**TGGT1_216080 – Apical complex lysine methyltransferase, Toxoplasma gondii [A0A125YQK7]**

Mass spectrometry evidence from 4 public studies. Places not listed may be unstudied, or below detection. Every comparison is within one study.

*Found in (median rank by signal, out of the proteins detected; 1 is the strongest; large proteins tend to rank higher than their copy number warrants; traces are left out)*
- tachyzoites — no. 1500 of 4800 (2 studies, 1000 to 2000)
- cultured cells — no. 1300 of 2600 (1 study)

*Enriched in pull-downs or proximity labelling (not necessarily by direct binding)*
- CGP-TurboID biotinylation vs parental strain without TurboID — streptavidin pull-downs from Toxoplasma gondii RH tachyzoites grown in human fibroblasts — 8.3x (n=3)
- FRM1-TurboID biotinylation vs parental strain without TurboID — streptavidin pull-downs from Toxoplasma gondii RH tachyzoites grown in human fibroblasts — 180x (n=3)